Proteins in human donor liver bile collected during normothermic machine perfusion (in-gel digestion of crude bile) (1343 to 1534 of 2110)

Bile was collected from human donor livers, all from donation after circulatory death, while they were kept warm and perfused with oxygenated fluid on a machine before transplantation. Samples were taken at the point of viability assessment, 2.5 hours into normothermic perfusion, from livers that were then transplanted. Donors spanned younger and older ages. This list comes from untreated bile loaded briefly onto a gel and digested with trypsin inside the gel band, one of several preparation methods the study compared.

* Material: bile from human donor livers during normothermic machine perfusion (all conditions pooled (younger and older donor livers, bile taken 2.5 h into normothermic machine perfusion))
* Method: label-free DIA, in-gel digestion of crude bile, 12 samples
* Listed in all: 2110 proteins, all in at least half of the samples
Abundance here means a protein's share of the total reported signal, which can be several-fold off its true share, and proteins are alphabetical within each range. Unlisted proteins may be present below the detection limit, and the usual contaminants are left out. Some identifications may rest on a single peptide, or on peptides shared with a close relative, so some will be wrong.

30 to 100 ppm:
symbol	protein name
ABAT	4-aminobutyrate aminotransferase, mitochondrial
ACAT1	Acetyl-CoA acetyltransferase, mitochondrial
ACP2	Lysosomal acid phosphatase
APOC2	Apolipoprotein C-II
ASGR2	Asialoglycoprotein receptor 2
ATG3	Ubiquitin-like-conjugating enzyme ATG3
ATP5MF	ATP synthase F(0) complex subunit f, mitochondrial
CETP	Cholesteryl ester transfer protein
CMAS	N-acylneuraminate cytidylyltransferase
CSNK1A1	Casein kinase I isoform alpha
CUL5	Cullin-5
CYFIP1	Cytoplasmic FMR1-interacting protein 1
CZIB	CXXC motif containing zinc binding protein
DPYD	Dihydropyrimidine dehydrogenase [NADP(+)]
ECM1	Extracellular matrix protein 1
EIF3L	Eukaryotic translation initiation factor 3 subunit L
ELAVL1	ELAV-like protein 1
ERAP1	Endoplasmic reticulum aminopeptidase 1
FUCA2	Plasma alpha-L-fucosidase
GALT	Galactose-1-phosphate uridylyltransferase
GAS2	Growth arrest-specific protein 2
GPLD1	Phosphatidylinositol-glycan-specific phospholipase D
GPX2	Glutathione peroxidase 2
GSTK1	Glutathione S-transferase kappa 1
GUSB	Beta-glucuronidase
HSD17B11	Estradiol 17-beta-dehydrogenase 11
IGKV1-17	Immunoglobulin kappa variable 1-17
KALRN	Kalirin
LANCL2	LanC-like protein 2
LIN7C	Protein lin-7 homolog C
MAN2C1	Alpha-mannosidase 2C1
MAOA	Amine oxidase [flavin-containing] A
MAPK1	Mitogen-activated protein kinase 1
MNDA	Myeloid cell nuclear differentiation antigen
MTHFS	5-formyltetrahydrofolate cyclo-ligase
NAGK	N-acetyl-D-glucosamine kinase
NUDT5	ADP-sugar pyrophosphatase
OGN	Mimecan
OSBP	Oxysterol-binding protein 1
PICALM	Phosphatidylinositol-binding clathrin assembly protein
PRCP	Lysosomal Pro-X carboxypeptidase
PRMT5	Protein arginine N-methyltransferase 5
QARS1	Glutamine--tRNA ligase
QNG1	Queuosine 5'-phosphate N-glycosylase/hydrolase
RALA	Ras-related protein Ral-A
RCC1	Regulator of chromosome condensation
RHOG	Rho-related GTP-binding protein RhoG
RPL15	Large ribosomal subunit protein eL15
RPL30	Large ribosomal subunit protein eL30
RPL7A	Large ribosomal subunit protein eL8
RPS13	Small ribosomal subunit protein uS15
RPS25	Small ribosomal subunit protein eS25
SAA1	Serum amyloid A-1 protein
SCP2	Sterol carrier protein 2
SMPDL3A	Cyclic GMP-AMP phosphodiesterase SMPDL3A
SNRPB/SNRPN	Small nuclear ribonucleoprotein-associated proteins B and B'
SNRPD3	Small nuclear ribonucleoprotein Sm D3
SNX33	Sorting nexin-33
SRC	Proto-oncogene tyrosine-protein kinase Src
SSB	Lupus La protein
SSBP1	Single-stranded DNA-binding protein, mitochondrial
TLR2	Toll-like receptor 2
VTA1	Vacuolar protein sorting-associated protein VTA1 homolog
VWF	von Willebrand factor
YIPF3	Protein YIPF3
YOD1	Ubiquitin thioesterase OTU1

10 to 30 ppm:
gene	protein
ABCE1	ATP-binding cassette sub-family E member 1
ABCG5	ATP-binding cassette sub-family G member 5
ACADVL	Very long-chain specific acyl-CoA dehydrogenase, mitochondrial
ADGRL2	Adhesion G protein-coupled receptor L2
ALCAM	CD166 antigen
ALDH3A1	Aldehyde dehydrogenase, dimeric NADP-preferring
ALDH6A1	Methylmalonate-semialdehyde/malonate-semialdehyde dehydrogenase [acylating], mitochondrial
AP1G1	AP-1 complex subunit gamma-1
AP1M1	AP-1 complex subunit mu-1
BCAM	Basal cell adhesion molecule
BOLA2	BolA-like protein 2
BSG	Basigin
CASP3	Caspase-3
CES2	Cocaine esterase
CFHR4	Complement factor H-related protein 4
COL12A1	Collagen alpha-1(XII) chain
COL4A2	Collagen alpha-2(IV) chain
COLEC11	Collectin-11
COPS2	COP9 signalosome complex subunit 2
CRB3	Protein crumbs homolog 3
CTBP1	C-terminal-binding protein 1
CTNNB1	Catenin beta-1
CYCS	Cytochrome c
DDAH2	Putative hydrolase DDAH2
DDOST	Dolichyl-diphosphooligosaccharide--protein glycosyltransferase 48 kDa subunit
EGFR	Epidermal growth factor receptor
EIF4E	Eukaryotic translation initiation factor 4E
EPRS1	Bifunctional glutamate/proline--tRNA ligase
ETFA	Electron transfer flavoprotein subunit alpha, mitochondrial
FABP3	Fatty acid-binding protein, heart
GBA1	Lysosomal acid glucosylceramidase
GBP1	Guanylate-binding protein 1
GM2A	Ganglioside GM2 activator
GMPPA	Mannose-1-phosphate guanylyltransferase regulatory subunit alpha
GMPR2	GMP reductase 2
GNAI1	Guanine nucleotide-binding protein G(i) subunit alpha-1
GNG12	Guanine nucleotide-binding protein G(I)/G(S)/G(O) subunit gamma-12
HARS1	Histidine--tRNA ligase, cytoplasmic
HDGF	Hepatoma-derived growth factor
HDLBP	Vigilin
HGFAC	Hepatocyte growth factor activator serine protease
HJURP	Holliday junction recognition protein
HK1	Hexokinase-1
HSPE1	10 kDa heat shock protein, mitochondrial
HSPH1	Heat shock protein 105 kDa
IGFBP4	Insulin-like growth factor-binding protein 4
IGHV2-26	Immunoglobulin heavy variable 2-26
IGKV1D-33/IGKV1-33	Immunoglobulin kappa variable 1D-33
IGLL1	Immunoglobulin lambda-like polypeptide 1
KPNA6	Importin subunit alpha-7
LGALS9	Galectin-9
LYVE1	Lymphatic vessel endothelial hyaluronic acid receptor 1
MAL2	Protein MAL2
MAOB	Amine oxidase [flavin-containing] B
MAP2K2	Dual specificity mitogen-activated protein kinase kinase 2
MAP2K3	Dual specificity mitogen-activated protein kinase kinase 3
MYADM	Myeloid-associated differentiation marker
MYO1E	Unconventional myosin-Ie
MYO6	Unconventional myosin-VI
NAE1	NEDD8-activating enzyme E1 regulatory subunit
NARS1	Asparagine--tRNA ligase, cytoplasmic
NDUFS1	NADH-ubiquinone oxidoreductase 75 kDa subunit, mitochondrial
NEDD4L	E3 ubiquitin-protein ligase NEDD4-like
NFIB/NFIC/NFIA/…	Nuclear factor 1 B-type
NIF3L1	NIF3-like protein 1
NT5DC1	5'-nucleotidase domain-containing protein 1
OAF	Out at first protein homolog
OTUD7A	OTU domain-containing protein 7A
PALS1	Protein PALS1
PHPT1	14 kDa phosphohistidine phosphatase
PHYHD1	Phytanoyl-CoA dioxygenase domain-containing protein 1
PLD1	Phospholipase D1
PLOD3	Multifunctional procollagen lysine hydroxylase and glycosyltransferase LH3
POR	NADPH--cytochrome P450 reductase
PPIC	Peptidyl-prolyl cis-trans isomerase C
PPIL1	Peptidyl-prolyl cis-trans isomerase-like 1
PPM1B	Protein phosphatase 1B
PPME1	Protein phosphatase methylesterase 1
PPP5C	Serine/threonine-protein phosphatase 5
PRDX3	Thioredoxin-dependent peroxide reductase, mitochondrial
PTBP1	Polypyrimidine tract-binding protein 1
PTER	N-acetyltaurine hydrolase
PTPN11	Tyrosine-protein phosphatase non-receptor type 11
RIC8A	Chaperone Ric-8A
RPA1	Replication protein A 70 kDa DNA-binding subunit
RPA2	Replication protein A 32 kDa subunit
RPL11	Large ribosomal subunit protein uL5
RPL27	Large ribosomal subunit protein eL27
RPL35A	Large ribosomal subunit protein eL33
RPS2	Small ribosomal subunit protein uS5
RTCA	RNA 3'-terminal phosphate cyclase
RUVBL1	RuvB-like 1
RUVBL2	RuvB-like 2
S100A11	Protein S100-A11
SCAMP2	Secretory carrier-associated membrane protein 2
SCRN2	Secernin-2
SEC23B	Protein transport protein Sec23B
SEC24D	Protein transport protein Sec24D
SEC31A	Protein transport protein Sec31A
SIAE	Sialate O-acetylesterase
SLC30A10	Calcium/manganese antiporter SLC30A10
SLC4A4	Electrogenic sodium bicarbonate cotransporter 1
SLC6A19	Sodium-dependent neutral amino acid transporter B(0)AT1
SNX12	Sorting nexin-12
SNX3	Sorting nexin-3
SOD2	Superoxide dismutase [Mn], mitochondrial
SORL1	Sortilin-related receptor
SPON1	Spondin-1
SRI	Sorcin
SRSF2	Serine/arginine-rich splicing factor 2
STAT5A/STAT5B	Signal transducer and activator of transcription 5A
SUMF2	Inactive C-alpha-formylglycine-generating enzyme 2
SYPL1	Synaptophysin-like protein 1
TBC1D24	TBC1 domain family member 24
TBCA	Tubulin-specific chaperone A
THOP1	Thimet oligopeptidase
TMED10	Transmembrane emp24 domain-containing protein 10
TNC	Tenascin
TP53I3	Quinone oxidoreductase PIG3
TRIM25	E3 ubiquitin/ISG15 ligase TRIM25
TSNAX	Translin-associated protein X
TWF1	Twinfilin-1
TXNDC5	Thioredoxin domain-containing protein 5
UBE2O	(E3-independent) E2 ubiquitin-conjugating enzyme
USP9X	Ubiquitin carboxyl-terminal hydrolase 9X
XYLB	Xylulose kinase